# Oryza sativa Os01g0850900, Os01g0850900 protein

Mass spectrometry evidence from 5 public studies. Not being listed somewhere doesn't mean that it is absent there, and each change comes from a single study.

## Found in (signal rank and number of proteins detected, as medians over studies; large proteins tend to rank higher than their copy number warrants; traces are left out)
leaf  #1900 of 7700 (4 studies, 1600 to 4000)
seedling  #1400 of 4200 (1 study)
seed  #2100 of 6000 (1 study)